# Targinine

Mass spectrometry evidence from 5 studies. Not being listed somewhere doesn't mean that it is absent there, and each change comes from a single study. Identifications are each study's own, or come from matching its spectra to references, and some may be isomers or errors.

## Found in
clear cell renal cell carcinoma (Homo sapiens): 1 study
kidney (Homo sapiens): 1 study
intestinal epithelial cells (Mus musculus): 1 study
Fh1fl/fl cells (Mus musculus): 1 study
Fh1-/- cells (Mus musculus): 1 study
mesenchymal stem cells (Mus musculus): 1 study
small cell lung cancer cells (Mus musculus): 1 study

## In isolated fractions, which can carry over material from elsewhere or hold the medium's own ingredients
mesenchymal stem cells, cytosol (Mus musculus): 1 study
mesenchymal stem cells, mitochondria (Mus musculus): 1 study

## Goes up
ASCL1-high neuroendocrine floaters vs ASCL1-low non-neuroendocrine stickers [small cell lung cancer cells derived from Rb1/Trp53 floxed (RP) mouse tumours]: 3.4x (n=10)

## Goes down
hypoxia vs normoxia [bone marrow mesenchymal stem cells from mouse, commercially obtained, cultured]: 1.7x (n=4)
hypoxia vs normoxia [cytosolic fraction of mouse bone marrow mesenchymal stem cells, cultured]: 1.6x (n=4)